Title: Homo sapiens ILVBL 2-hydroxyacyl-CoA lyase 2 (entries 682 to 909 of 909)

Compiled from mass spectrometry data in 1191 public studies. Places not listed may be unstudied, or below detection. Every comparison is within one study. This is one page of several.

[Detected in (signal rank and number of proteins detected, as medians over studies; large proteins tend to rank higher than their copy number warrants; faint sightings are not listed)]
  MFM223 and MDA-MB-231 cells	rank 3800 of 6900 (1 study)
  stem cell-derived islets	rank 3200 of 4700 (1 study)
  EGI-1 cells	rank 3600 of 5800 (1 study)
  GP2d cells	rank 3700 of 6200 (1 study)
  CD4+CCR6+ T cells	rank 3300 of 5000 (1 study)
  tumor pericytes	rank 3700 of 5600 (1 study)
  IGROV1 cells	rank 3600 of 5200 (1 study)
  SET-2 cells	rank 3900 of 5900 (1 study)
  ovarian clear cell carcinoma cells	rank 4000 of 6100 (1 study)
  hippocampal graft (Homo sapiens with Mus musculus)	rank 4500 of 7600 (1 study)
  EBC-1 cells	rank 4400 of 7100 (1 study)

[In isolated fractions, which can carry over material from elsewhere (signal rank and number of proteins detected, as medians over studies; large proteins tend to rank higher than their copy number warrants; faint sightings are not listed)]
  retinal pigment epithelium, mitochondria-enriched fraction	rank 51 of 4100 (1 study)
  lung adenocarcinoma cell lines, membranes	rank 56 of 2200 (1 study)
  Caco-2 cells, membranes	rank 73 of 2600 (1 study)
  SK-BR-3 cells, membranes	rank 75 of 2500 (1 study)
  PNT2 cells, membranes	rank 110 of 3000 (1 study)
  myoblasts, membranes	rank 190 of 3000 (1 study)
  HEK293T cells, REEP5-positive ER membrane vesicles	rank 240 of 3700 (1 study)
  HEK293 cells, polysome fractions 9-10	rank 220 of 2900 (1 study)
  SHEP21N cells, membranes	rank 240 of 3200 (1 study)
  U2OS cells, mitochondria	rank 200 of 2100 (1 study)
  retina, RIPA buffer extract	rank 320 of 4600 (1 study)
  liver, microsomes	rank 310 of 3800 (1 study)
  Ewing sarcoma xenograft tumors, plasma membrane (Homo sapiens with Mus musculus)	rank 220 of 1800 (1 study)
  metastatic melanoma tissue, extracellular vesicles	rank 400 of 6000 (1 study)
  HEK293T cells, SEC61b-positive ER membrane vesicles	rank 220 of 1700 (1 study)
  NB-EBC1 cells, plasma membrane	rank 450 of 5000 (1 study)
  rhabdomyosarcoma cells, membranes	rank 430 of 4500 (1 study)
  MRC-5 cells, membranes	rank 340 of 2800 (1 study)
  SK-N-BE(2)-C cells, plasma membrane	rank 470 of 4900 (1 study)
  T47D cells, mitochondria	rank 310 of 2100 (1 study)
  adipocytes, mitochondria	rank 310 of 2000 (1 study)
  adipocytes, extracellular vesicles	rank 220 of 920 (1 study)
  ascites, extracellular vesicles	rank 400 of 2900 (1 study)
  IMR-5 cells, plasma membrane	rank 500 of 4500 (1 study)
  retina, lysis buffer extract	rank 500 of 4400 (1 study)
  RT4 cells, amyloid fraction	rank 300 of 1300 (1 study)
  K562 cells, mitochondria	rank 480 of 3100 (1 study)
  NBL-S cells, plasma membrane	rank 600 of 4800 (1 study)
  kidney tubulointerstitium, cellular fraction	rank 400 of 2000 (1 study)
  glioblastoma cells, mitochondria-associated membranes	rank 790 of 7500 (1 study)
  cerebral cortex, microvessels	rank 730 of 6100 (1 study)
  NGP cells, plasma membrane	rank 700 of 5500 (1 study)
  NLF cells, plasma membrane	rank 640 of 4300 (1 study)
  HCT116 cells, mitochondria	rank 520 of 2700 (1 study)
  fibroblasts, organelles	rank 820 of 6700 (1 study)
  glomerulus, cellular fraction	rank 480 of 2300 (1 study)
  myeloma plasma cells, cell surface	rank 470 of 2000 (1 study)
  fibroblasts, organelles (Homo sapiens with Murine respirovirus)	rank 860 of 6700 (1 study)
  neuroblastoma xenograft, plasma membrane	rank 700 of 4300 (1 study)
  SK-N-AS cells, plasma membrane	rank 730 of 4400 (1 study)
  Kelly cells, plasma membrane	rank 650 of 3400 (1 study)
  pancreatic stellate cells, cell surface	rank 480 of 1800 (1 study)
  SH-SY5Y cells, plasma membrane	rank 800 of 4600 (1 study)
  iPSC-derived cortical neurons, insoluble fraction	rank 670 of 3200 (1 study)
  liver, low-speed pellet	rank 710 of 3600 (1 study)
  angular gyrus, Sarkosyl-soluble fraction	rank 760 of 4000 (1 study)
  ARPE-19 cells, late endosomes	rank 590 of 2400 (1 study)
  spinal cord, synaptoneurosomes	rank 920 of 5500 (1 study)
  MCF-12F cells, mitochondria	rank 570 of 2100 (1 study)
  HEK293 cells, polysome fractions 11-20	rank 600 of 2300 (1 study)
  MDA-MB-231 cells, mitochondria	rank 570 of 2100 (1 study)
  HCT116 cells, membranes	rank 720 of 3100 (2 studies, 620 to 830)
  brain white matter, myelin	rank 910 of 4600 (1 study)
  MDA-MB-231 cells, membranes	rank 890 of 4300 (1 study)
  liver, RIPA-soluble fraction	rank 650 of 2200 (1 study)
  NCCIT cells, membranes	rank 820 of 3400 (1 study)
  plasma cells, cell surface	rank 850 of 3500 (1 study)
  PC-3 cells, membranes	rank 990 of 4600 (1 study)
  hippocampus, RIPA buffer extract	rank 970 of 4200 (1 study)
  HEK293T cells, microsomes	rank 1200 of 6400 (1 study)
  HEK293 cells, mitochondria	rank 980 of 3400 (5 studies, 630 to 1800)
  fibroblasts, nucleus (Homo sapiens with Murine respirovirus)	rank 1400 of 6600 (1 study)
  fibroblasts, nucleus	rank 1400 of 6600 (1 study)
  angular gyrus, sarkosyl-insoluble fraction	rank 1600 of 7500 (1 study)
  engineered vascular tissue, soluble extract	rank 1600 of 8100 (1 study)
  hippocampus, lysis buffer extract	rank 1200 of 4300 (1 study)
  IMR-90 cells, insoluble fraction	rank 1800 of 7300 (1 study)
  iPSC-derived cardiac fibroblast matrix, decellularized extracellular matrix	rank 1600 of 5700 (1 study)
  engineered vascular tissue, ECM-enriched extract (guanidine)	rank 2000 of 7800 (1 study)
  A549 cells, early endosomes (Homo sapiens with Influenza A virus)	rank 2200 of 7400 (1 study)

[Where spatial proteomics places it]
  endoplasmic reticulum	Flp-In 293 cells, MRC-5 cells, fibroblasts, U2OS cells, liver, HEK293 cells, iNeurons, CFBE41o- cells, A549 cells

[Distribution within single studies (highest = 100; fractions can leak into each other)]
  PC-3 cells 100, ABC-1 cells 16, RERF-LC-KJ cells 9
  HCC1143 cells 100, HCC1419 cells 72, MDA-MB-157 cells 70, T47D cells 60, down to CAL-51 cells 46
  SUM185PE cells 100, HCC2157 cells 94, MDA-MB-453 cells 85, MDA-MB-231 cells 70, down to HCC1937 cells 53
  hepatocytes 100, hepatic stellate cells 17, Kupffer cells 10, liver sinusoidal endothelial cells 9
  induced pluripotent stem cells 100, HT-29 cells 79, RKO cells 57
  EBV B lymphoblastoid cells cell surface 100, BEL-1 cells cell surface 65, SUP-B15 cells cell surface 56, KOPN-8 cells cell surface 43, down to SEM cells cell surface 25
  HL-60 cells 100, MM1 cells 47, EOL-1 cells 47, ME-1 cells 46, down to SET-2 cells 10
  G-361 cells 100, SH-4 cells 69, SK-MEL-3 cells 63, RPMI-7951 cells 53, down to A375 cells 40
  COR-L24 cells 100, KYSE-270 cells 70, SU.86.86 cells 57, TT cells 44
  foreskin fibroblasts 100, embryonic stem cells 69, 2102Ep cells 40
  MKN cells 100, NUGC cells 95, HFE cells 36
  SK-N-AS cells 100, CAL-33 cells 85, HEK293T cells 49, Jurkat cells 46
  RPE1 cells 100, HCT116 cells 85, U2OS cells 85, HEK293T cells 51
  PLC/PRF/5 cells 100, HepG2 cells 68, HuH-1 cells 46, PH5CH hepatocytes 37, down to Hep3B cells 22
  SK-MEL-2 cells 100, NCI-H1975 cells 86, NCI-H2030 cells 82, MCF7 cells 73, down to K562 cells 25
  SW1990 cells 100, AsPC-1 cells 80, HPAC cells 62, PANC-1 cells 60, down to MIA PaCa-2 cells 42
  PLC/PRF/5 cells 100, HepG2 cells 68, HuH-1 cells 46, PH5CH cells 37, down to PH5CH-LTm cells 22
  OVSAHO cells 100, CaOV3 cells 46, NIH:OVCAR-3 cells 35, A2780 cells 28, down to JHOC-5 cells 16
  MOLM-16 cells 100, NOMO-1 cells 48, K562 cells 29
  fractions of HEK293T cells: REEP5-positive ER membrane vesicles 100, microsomes 16, whole 6
  fractions of HEK293T cells: SEC61b-positive ER membrane vesicles 100, microsomes 18, whole 8
  fractions of MDA-MB-231 cells: large extracellular vesicles 100, blebbisomes 99, motile vesicles 88, small extracellular vesicles 12

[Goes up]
  primary B cells isolated from human peripheral blood and cultured | EBV infection (4 days) vs uninfected | 1.9× (n=3)
  primary B cells isolated from human peripheral blood and cultured | EBV infection (7 days) vs uninfected | 2.2× (n=3)
  primary B cells isolated from human peripheral blood and cultured | EBV infection (14 days) vs uninfected | 2.3× (n=3)
  primary B cells isolated from human peripheral blood and cultured | EBV infection (28 days) vs uninfected | 2.6× (n=3)
  cultured human cells (FamC set) | Torin plus ATR inhibitor vs Torin alone | 1.6× (n=4)
  cultured human cells (FamB set) | Torin plus ATR inhibitor vs Torin alone | 1.5× (n=4)
  human neocortex-derived neuroepithelial stem cell cultures | 60 days of differentiation vs undifferentiated stem cells | 1.5× (n=3)
  human neocortex-derived neuroepithelial stem cell cultures | 90 days of differentiation vs undifferentiated stem cells | 1.6× (n=3)
  adipocytes differentiated in culture from stromal vascular fraction cells of human subcutaneous adipose tissue | rosiglitazone vs solvent control | 2.7× (n=7)
  human HEK293 cells | COX6B1 knockout vs wild type | 1.5× (n=3)
  human induced pluripotent stem cells undergoing hepatogenic differentiation | day 12 of HC3X differentiation vs day 0 undifferentiated | 1.8× (n=4)
  human induced pluripotent stem cells undergoing hepatogenic differentiation | day 20 of HC3X differentiation vs day 0 undifferentiated | 2.1× (n=4)
  human Huh7 hepatoma cells | MERS-CoV infection (24 h) vs mock | 1.3× (n=3)
  human IMR-32 neuroblastoma cells stably transduced with shRNA lentivirus | PHLDA1 silencing vs control shRNA | 1.8× (n=5)
  induced hepatocytes differentiated from human iPSCs in culture vs human induced pluripotent stem cells | induced hepatocytes vs iPSCs, both control | 2.2× (n=5)
  H9 human embryonic stem cells differentiating into induced neurons by NGN2 induction | day 2 vs day 0 of neuronal differentiation | 1.5× (n=2)
  H9 human embryonic stem cells differentiating into induced neurons by NGN2 induction | day 6 vs day 0 of neuronal differentiation | 1.4× (n=2)
  H9 human embryonic stem cells differentiating into induced neurons by NGN2 induction | day 10 vs day 0 of neuronal differentiation | 1.3× (n=2)
  H9 human embryonic stem cells differentiating into induced neurons by NGN2 induction | day 12 vs day 0 of neuronal differentiation | 1.6× (n=2); this study has 6 more such comparisons
  human H9 embryonic stem cell-derived induced neurons at day 20 of differentiation | ATG12 knockout vs wild type | 1.4× (n=4)
  small extracellular vesicles from the supernatant of human iPSC-derived astrocytes | TNFα and IL-1β stimulation (14 days) vs unstimulated | 2.6× (n=5)
  human iPSC-derived cardiomyocytes | day 60 vs day 5 of maturation, wild type | 2.5× (n=3)
  human iPSC-derived cardiomyocytes | day 60 vs day 5 of maturation, cTnC D65A mutant | 2× (n=3)
  human induced pluripotent stem cells differentiated into keratinocytes in culture | day 17 of differentiation vs day 0 | 1.7× (n=5)
  human NGN3-inducible iPSC-derived neurons (NGN3m line) differentiated in culture | day 5 vs day 3 of doxycycline-induced NGN3 differentiation | 2.1× (n=3)
  human Ff-I01 iPSCs differentiated into hepatocyte-like cells in 2D culture | day 4 of differentiation vs day 0 iPSCs | 1.9× (n=2)
  human Ff-I01 iPSCs differentiated into hepatocyte-like cells in 2D culture | day 7 of differentiation vs day 0 iPSCs | 2.3× (n=3)
  human Ff-I01 iPSCs differentiated into hepatocyte-like cells in 2D culture | day 9 of differentiation vs day 0 iPSCs | 2× (n=3)
  human Ff-I01 iPSCs differentiated into hepatocyte-like cells in 2D culture | day 11 of differentiation vs day 0 iPSCs | 2.4× (n=3); this study has 3 more such comparisons
  fresh-frozen tumour tissue from patients with liver or bile duct cancers | hepatocellular carcinoma vs intrahepatic cholangiocarcinoma on normal liver | 2.5× (n=6)
  human LNCaP cells | compound T (48 h) vs DMSO | 1.6× (n=3)
  human pancreatic ductal adenocarcinoma cells | JWJ-01-306 (5 days) vs DMSO | 1.6× (n=3)
  human pancreatic ductal adenocarcinoma cells | sotorasib plus JWJ-01-306 vs sotorasib alone (5 days) | 1.5× (n=3)
  pancreatic cells differentiated in vitro from human embryonic stem cell line HUES8 | day 59 duct-like organoids vs day 13 pancreatic progenitors | 1.9× (n=3)
  human PaTu-8988T pancreatic cancer cells | 5 uM brequinar (24 h) vs DMSO | 1.3× (n=3)
  laser-microdissected cells from formalin-fixed prostate tissue of a patient with signet ring cell carcinoma | signet ring carcinoma cells vs non-cancerous epithelial cells | 1.7× (n=3)
  human ReNcell neural stem cells differentiated into neurons | day 18 vs day 0 of neuronal induction, 2D culture | 1.7× (n=2)
  human ReNcell neural stem cells differentiated into neurons | day 8 vs day 0 of neuronal induction, 3D culture | 1.7× (n=2)
  human ReNcell neural stem cells differentiated into neurons | day 18 vs day 0 of neuronal induction, 3D culture | 2× (n=2)
  in vitro differentiated human SGBS adipocytes | rosiglitazone vs DMSO (4 days) | 1.6× (n=4)
  in vitro differentiated human SGBS adipocytes | rosiglitazone vs DMSO (8 days) | 2.5× (n=3)
  in vitro differentiated human SGBS adipocytes | 10 µM TBBPA vs DMSO (8 days) | 1.8× (n=4)
  human SH-SY5Y neuroblastoma cells | retinoic acid in 10% FBS for 6 days vs undifferentiated | 1.6× (n=3)
  human SH-SY5Y neuroblastoma cells | differentiation for 10 days vs undifferentiated, wild type | 1.6× (n=3)
  vastus lateralis skeletal muscle of adult women | long-term endurance training vs untrained, in women | 1.4× (n=8)
  full-thickness skin biopsies from leg wounds of healthy older adults | 2 days after wounding vs 1 day after wounding | 1.4× (n=14)
  full-thickness skin biopsies from leg wounds of healthy older adults | 7 days after wounding vs 1 day after wounding | 1.4× (n=14)
  human SU-DHL-6 diffuse large B cell lymphoma cells | DOT1L inhibitor plus EZH2 inhibitor vs DMSO | 1.6× (n=4)
  human SW1222 colorectal cancer cells | hypoxia vs normoxia, both at pH 6.4 | 1.6× (n=3)
  PMA-differentiated human THP-1 macrophages | MVA infection (12 h) vs mock-infected (12 h) | 1.4× (n=2)
  PMA-differentiated human THP-1 macrophages vs human THP-1 cells | PMA-differentiated M0 macrophages vs undifferentiated THP-1 monocytes | 1.7× (n=3)

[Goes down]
  cultured human cells (FamC set) | Torin vs DMSO | 1.5× (n=4)
  cultured human cells (FamB set) | Torin vs DMSO | 1.4× (n=4)
  hepatic progenitor cells (day 9 of differentiation) derived from human embryonic stem cells | HNF4A DNA-binding domain deletion vs wild type, at day 9 | quantified only in Day 9 WT (n=4)
  immature hepatocytes (day 16 of differentiation) derived from human embryonic stem cells | HNF4A DNA-binding domain deletion vs wild type, at day 16 | quantified only in Day 16 WT (n=4)
  human HT-29 colorectal adenocarcinoma cells | 25 µM mitragynine (24 h) vs DMSO vehicle | 2.3× (n=5)
  human HT-29 colorectal adenocarcinoma cells | 50 µM mitragynine (24 h) vs DMSO vehicle | 2× (n=5)
  human H9 embryonic stem cell-derived induced neurons at day 12 of differentiation | FAM134C-GFP rescue vs double knockout without rescue | 1.4× (n=3)
  liver tissue from patients with hepatocellular carcinoma | hepatocellular carcinoma tumor vs adjacent non-tumor tissue | 2.7× (n=124)
  liver tissue of hepatocellular carcinoma patients | hepatocellular carcinoma tumor vs matched adjacent non-tumor tissue | 2.7× (n=8)
  RIPA-soluble protein fraction of human liver tissue | severe alcohol-related hepatitis vs healthy liver | 1.7× (n=11)
  membrane proteins from human lung adenocarcinoma cell lines | CL1-5 cell line vs CL1-0 cell line | 2.4× (n=3)
  human MDA-MB-231 triple-negative breast cancer cells | radioresistant vs parental (radiosensitive) | 1.5× (n=3)
  human MDA-MB-435 cells | CPYPP (10 µM, 24 h) vs untreated | 2.2× (n=2)
  immortalized human skeletal muscle cells (7304.1 line) in differentiation medium vs immortalized human skeletal muscle cells (7304.1 line) in proliferation medium | differentiation medium vs proliferation medium | 1.5× (n=3)
  formalin-fixed paraffin-embedded pancreas tissue from people | pancreatoblastoma vs normal | 1.6× (n=9)
  human induced pluripotent stem cell-derived retinal pigment epithelium monolayers | 48 h after enzymatic dissociation vs undissociated monolayer | 1.7× (n=3)
  human SKOV3-IP1 ovarian cancer cells | 500 nM decitabine vs untreated | 1.7× (n=3)
  sonicate fluid from arthroplasty components removed at revision surgery from people | periprosthetic joint infection vs non-infectious arthroplasty failure | 2× (n=24)
  tissue-engineered human veins | reconditioning with whole blood vs decellularized | 2× (n=15)

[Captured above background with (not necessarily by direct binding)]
  anti-FLAG pull-downs from human 293GP cells | FLAG-RSK3 pull-down vs empty FLAG vector pull-down | quantified only in FLAG-RSK3 (n=3)
  anti-GFP pull-downs from human ERCC1-deficient cells expressing GFP constructs | GFP-ERCC1 R156W pull-down vs GFP alone, untreated | 2.7× (n=4)
  anti-GFP pull-downs from human ERCC1-deficient cells expressing GFP constructs | GFP-ERCC1 R156W pull-down vs GFP alone, after UV | 2.4× (n=4)
  GFP pull-downs from human cultured epithelial cells | TXNDC15-GFP pull-down vs control IP | 50× (n=2)
  GFP-nanobody pull-downs from human endothelial cells expressing mEGFP-tagged proteins | mEGFP-STXBP5 VAMP-like domain pull-down vs mEGFP alone | 2× (n=3)
  neutravidin pull-downs of clicked probe-labeled proteins from human epithelial cancer cells | x-alk-TA probe with UV vs without UV | 3.6× (n=4)
  BioID streptavidin pull-downs of BirA*-ARGLU1 from human Flp-In T-REx 293 cells vs streptavidin pull-downs of BirA* control from human Flp-In T-REx 293 cells | BirA*-ARGLU1 pull-down vs BirA* alone, both vehicle-treated | quantified only in ARGLU1 vehicle (n=2)
  anti-FLAG pull-downs from human HaCaT keratinocytes expressing FLAG-tagged dengue virus envelope protein | wild-type envelope pull-down vs control pull-down | 3.2× (n=3)
  anti-HA immunoprecipitates from human HEK293 cells stably expressing GFP or HA-tagged mouse iRhom2 | wild-type iRhom2-3xHA pull-down vs GFP control | 4.1× (n=3)
  Strep-Tactin pull-downs from human HEK293 cells with doxycycline-induced tagged protein expression | SLC12A6 pull-down vs GFP-SH control pull-down | 12× (n=2)
  Strep-Tactin pull-downs from human HEK293 Jump-In cells expressing Strep-HA tagged bait | SLC6A8 wild-type pull-down vs GFP alone | 140× (n=2)
  anti-HA pull-downs from human HEK293 cells | CPOX-HA pull-down vs mock | 4.3× (n=4)
  Halo-tag affinity purifications from transiently transfected human 293T cells | Halo-SAP25 del21-40 pull-down vs Halo alone | 10× (n=3)
  Strep affinity pull-downs from human HEK293T cells | TwinStrep-AMPK alpha1 pull-down vs vector control pull-down | 4.5× (n=3)
  streptavidin pull-downs from human HEK293T cells transiently expressing BirA* fusion proteins | BirA*-LSD1 pull-down vs BirA*-NLS | quantified only in LSD1 bait (n=3)
  anti-GFP BiCAP pull-downs from human HEK293T cells co-expressing V1 and V2 constructs | FAM134B BiCAP pull-down vs control vector pull-down, both with Torin 1 | quantified only in FAM134B Torin (n=3)
  pull-downs of SFB-tagged proteins from human HEK293T cells | SFB-FAM134B pull-down vs SFB-empty pull-down, both with non-targeting siRNA | quantified only in FAM134B NT (n=3)
  anti-HA pull-downs from human HEK293T cells | HA-NS1 (F103/M106, G184) pull-down vs untransfected control | quantified only in NS1 FM/G (n=4)
  Strep-Tactin pull-downs from human HEK293T cells transiently transfected with Strep/FLAG-tagged bait | TTC30A wild type pull-down vs RAF1 control pull-down | 3.3× (n=6)
  Strep-Tactin pull-downs from human HEK293T cells transiently transfected with Strep/FLAG-tagged bait | TTC30B wild type pull-down vs RAF1 control pull-down | 3.3× (n=6)
  anti-FLAG pull-downs from mitochondria of human HEK293T cells | TOMM22-FLAG pull-down vs empty vector pull-down | 2.3× (n=4)
  human HEK293T cells expressing EMC3-mScarlet epitope-tag constructs | ER-tag anti-HA IP vs control-tag IP | 62× (n=3)
  anti-FLAG pull-downs from human MDA-MB-231 cells | Flag-UBL3 pull-down vs Flag empty vector | 9.6× (n=3)
  streptavidin pull-downs from patient-derived glioblastoma culture U3017MG | endocytosed biotinylated capture vs control capture, hypoxia | 4.1× (n=3)
  anti-HSP27 immunoprecipitations from human PC-3 prostate cancer cells | HSP27 immunoprecipitation vs beads-only control | 3.2× (n=3)
  anti-HA pull-downs from human renal proximal tubule epithelial cells with CLCN5 deleted | HA-tagged wild-type ClC-5 pull-down vs control pull-down | 2× (n=3)
  anti-ITM2B immunoprecipitates from post-mortem human retina | mouse anti-ITM2B pull-down vs mouse IgG control | 10× (n=3, technical repeats)
  anti-HA pull-downs from human SH-SY5Y cells stably expressing HA-FLAG-tagged proteins | HA-FLAG-CCNF pull-down vs HA-FLAG-TBC1D7 pull-down | 13× (n=3)
  biotin-azide Neutravidin pull-downs of photo-crosslinked probe-labelled proteins from human SJSA-1 cells | OB-b3 probe (1 µM) vs null probe (20 µM) | quantified only in OB-b3 probe (n=4)
  biotin-azide Neutravidin pull-downs of photo-crosslinked probe-labelled proteins from human SJSA-1 cells | OP-1 probe (10 µM) vs null probe (20 µM) | quantified only in OP-1 probe (n=4)
  biotin-azide Neutravidin pull-downs of photo-crosslinked probe-labelled proteins from human SJSA-1 cells | PP-2 probe (5 µM) vs null probe (20 µM) | quantified only in PP-2 probe (n=4)
  streptavidin-type (NeutrAvidin) enrichment of probe-labelled proteins from human SJSA-1 cells | OB-b3 probe vs parent compound OB-b alone | quantified only in probe (n=4)
  BioID proximity-labelled proteins from human T-REx HEK293 cells | Env BioID vs negative control | 5.4× (n=4)
  BioID proximity-labelled proteins from human T-REx HEK293 cells | NS4A BioID vs negative control | 4.8× (n=4)

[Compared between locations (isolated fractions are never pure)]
  Homo sapiens | embryonal carcinoma cells vs foreskin fibroblasts | 2.1× lower (n=3)
  extracellular vesicles isolated by density gradient from postmortem brain tissue of individuals with Alzheimer's disease | density fraction 4 (endo-lysosomal-enriched EVs) vs fraction 1 (plasma membrane-enriched EVs) | 2.1× higher (n=8)
  extracellular vesicles isolated by density gradient from postmortem brain tissue of individuals with Alzheimer's disease | density fraction 7 (mitochondria-enriched EVs) vs fraction 4 (endo-lysosomal-enriched EVs) | 1.7× higher (n=8)
  extracellular vesicles isolated by density gradient from postmortem brain tissue of individuals with Alzheimer's disease | density fraction 8 vs fraction 1 | 2.5× higher (n=5)
  Homo sapiens CD4+ T cells | membrane/organelle fraction vs cytosol, resting cells | 3.1× higher (n=3)
  Homo sapiens | fibroblasts vs embryonic stem cells | 2.3× higher (n=3)
  Homo sapiens | fibroblasts vs iPSCs | 1.4× higher (n=3)
  Homo sapiens foreskin fibroblasts | nuclear vs cytoplasmic fraction, mock-infected | 4.6× lower (n=3)
  Homo sapiens HEK293F cells | nuclear fraction vs cytoplasmic fraction | 4.6× lower (n=4)
  human HEK293T cells expressing cleavable epitope-tagged REEP5 | microsomes vs cell lysate | 2.6× higher (n=3)
  human HEK293T cells expressing cleavable epitope-tagged SEC61b | microsomes vs cell lysate | 2× higher (n=3)
  Homo sapiens | hepatic stellate cells vs hepatocytes | 5.4× lower (n=3)
  Homo sapiens | HepG2 cells vs PH5CH hepatocytes | 1.8× higher (n=3)
  Homo sapiens | KURAMOCHI vs OVSAHO cells | 5.3× lower (n=6)
  Homo sapiens | KURAMOCHI vs CAOV3 cells | 2.4× lower (n=6)
  Homo sapiens | liver sinusoidal endothelial cells vs hepatocytes | 9.5× lower (n=3)
  laser-microdissected formalin-fixed paraffin-embedded lung sections from people with idiopathic pulmonary fibrosis | blood vessels vs alveoli | 15× higher (n=3)
  extracellular vesicles from human MDA-MB-231 breast cancer cells | MoVes vs small EVs | 7.6× higher (n=3)
  Homo sapiens | RKO cells vs iPSCs | 1.7× lower (n=3)
  Homo sapiens cell surface | RS4;11 B-ALL cells vs EBV B lymphoblastoid cells | 3.6× lower (n=3)